Title: Proteins co-purifying with GFP-tagged tetraspanin-6 from human MCF-7 breast cancer cells

Human MCF-7 breast cancer cells were made to overexpress GFP-tagged tetraspanin-6 (TSPAN6), or GFP alone as a control, for 24 hours. The cells were lysed in mild detergent, and the tagged proteins were captured with anti-GFP nanobody beads. Tetraspanins are four-pass membrane proteins that organize membrane microdomains with partner proteins, and this poorly characterized family member is proposed to limit exosome release by sending syndecan-4 and syntenin to lysosomes for degradation.

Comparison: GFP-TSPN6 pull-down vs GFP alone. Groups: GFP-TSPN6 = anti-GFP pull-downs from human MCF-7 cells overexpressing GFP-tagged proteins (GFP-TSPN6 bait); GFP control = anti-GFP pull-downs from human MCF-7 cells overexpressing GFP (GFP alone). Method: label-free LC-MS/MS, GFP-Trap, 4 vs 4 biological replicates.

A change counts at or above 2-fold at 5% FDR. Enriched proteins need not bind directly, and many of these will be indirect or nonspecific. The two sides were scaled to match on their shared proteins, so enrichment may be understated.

Of 1944 proteins tested, 221 were enriched.

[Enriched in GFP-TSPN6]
Symbol,Factor
TSPAN6,35000×
STXBP3,680×
NCAM2,460×
SCAMP1,390×
STX4,360×
PTPRF,240×
TFRC,210×
SLC44A1,190×
NSF,130×
BCAM,120×
ATP1B1,110×
ITGB1,100×
ATP1A1,95×
VPS45,93×
NAPA,79×
CLDN3,72×
CD9,61×
CANX,60×
SNAP23,59×
SACM1L,59×
SEC62,48×
PLSCR1,47×
CLPTM1,43×
DDR1,35×
ATP2A2,32×
HACD3,29×
SLC12A2,28×
ELAPOR1,27×
RPN1,25×
RPN2,23×
ATP2B1,23×
SCAMP2,23×
PTPRK,23×
NR3C1,22×
TACSTD2,21×
DHCR7,19×
LMAN1,19×
COG3,17×
PREB,17×
CNNM4,17×
DDOST,16×
BZW1,16×
BZW2,16×
XPO1,16×
COG4,15×
EPCAM,14×
SEC22B,14×
TACO1,13×
DERL1,13×
TNPO2,13×
LMAN2,12×
COG5,12×
MON2,12×
VAPB,12×
UBA52/RPS27A/UBB/…,12×
SORT1,11×
COG1,11×
HADHB,10×
VAPA,10×
CASK,9.9×
POR,9.9×
TNPO1,9.9×
VMP1,9.8×
MIA2,9.3×
GPRC5A,9×
TMED2,8.8×
WDFY1,8.7×
GCN1,8.3×
ALDH3A2,8.2×
CDH1,8.2×
ECPAS,8×
SGPL1,7.9×
RAB2A,7.8×
FITM2,7.7×
H2BC13/H2BC14/H2BC15/…,7.7×
HMGCR,7.5×
TMED10,7.2×
TMED3,7×
RAP2C/RAP2A,6.8×
SLC7A5,6.6×
SLC1A5,6.5×
SLC38A1,6×
DNAJC13,5.8×
MIA3,5.8×
STOM,5.7×
CSE1L,5.7×
TMEM109,5.7×
BRI3BP,5.6×
TMEM205,5.5×
ZW10,5.5×
MYADM,5.2×
ERGIC1,5.2×
ARL6IP5,5.2×
LMF2,5.2×
SSR4,5.1×
DHCR24,4.7×
HADHA,4.5×
ERMP1,4.5×
SLC3A2,4.3×
KPNA2,4.2×
TM9SF2,4.1×
ATL3,4×
GLG1,4×
TMED9,3.9×
DHRS7,3.9×
GNAI3,3.6×
LRRC59,3.6×
VCP,3.2×
PSMD1,3.2×
COG6,3.1×
ESYT2,2.8×
HEATR6,2.7×
GEMIN4,2.7×
SCRIB,2.5×
FKBP8,2.3×

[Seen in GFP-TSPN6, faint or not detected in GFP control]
Gene name,Replicates detected
CD46,4/4
CYB561,4/4
PTGFRN,4/4
STX16,4/4
STX3,4/4
RNF13,4/4
LMAN2L,4/4
STX7,4/4
CLDND1,4/4
STX6,4/4
SCFD1,4/4
SLC7A1,4/4
ROR2,4/4
ITGA2,4/4
MARVELD3,4/4
AMFR,4/4
PLP2,4/4
SPINT1,4/4
VTI1B,4/4
KCNK1,4/4
FZD7,4/4
SLC39A1,4/4
PTTG1IP,4/4
ITGA3,4/4
STEAP3,4/4
EBP,4/4
STX10,4/4
EPHB4,4/4
TAMM41,4/4
TMEM33,4/4
SLC27A3,4/4
CD151,4/4
PODXL,4/4
CD63,4/4
SYNGR2,4/4
FANCD2,4/4
GOLGA7,4/4
SDC1,4/4
EPB41L1,4/4
JAGN1,4/4
STX18,4/4
SPCS3,4/4
ZDHHC5,4/4
MPZL2,4/4
TMEM222,4/4
ITFG1,4/4
MLEC,4/4
SSR1,4/4
YIF1A,4/4
GOSR2,4/4
HM13,4/4
FAM234A,4/4
LSR,4/4
TMC7,4/4
STT3A,4/4
ABHD17B,4/4
NBAS,4/4
EMC2,4/4
GPRC5C,4/4
TMC6,4/4
FAAH,4/4
PIGS,4/4
TBRG4,4/4
SPCS2,4/4
CCDC47,4/4
SCFD2,4/4
SLCO3A1,4/4
NCSTN,4/4
ALCAM,4/4
LCLAT1,4/4
PIP4P1,4/4
TMEM245,4/4
FZD6,4/4
ERGIC3,4/4
CDH3,4/4
TMEM165,4/4
ATP9A,4/4
AAAS,4/4
ACVR1,4/4
ERLEC1,4/4
RINT1,4/4
EMD,4/4
PIGK,4/4
MBOAT7,4/4
EPHA1,4/4
PIGT,4/4
PTDSS1,4/4
STT3B,4/4
TMPRSS13,4/4
L1CAM,4/4
TMEM259,4/4
STXBP5,4/4
XPO4,4/4
COG7,4/4
FZD1,4/4
LNPK,4/4
FASTKD2,4/4
ATP13A3,4/4
LRP10,4/4
ATP11B,4/4
PTPRS,4/4
CD44,4/4
FARP1,4/4
ATP13A1,4/4
TAPT1,4/4
VEZT,4/4

Many of the enriched proteins belong to the SNARE membrane-fusion machinery, including syntaxins 3, 4, 6, 7 and 16, SNAP23, NSF, alpha-SNAP and the Sec1/Munc18-family proteins STXBP3, VPS45 and SCFD1. Known members of the tetraspanin web, such as CD9, PTGFRN, integrin beta-1 and CD46, also co-purify. Because mild detergents keep tetraspanin-enriched microdomains intact, many of these partners may be bound indirectly, and ER proteins such as calnexin, SEC62 and RPN1 may reflect overexpressed bait still passing through the secretory pathway.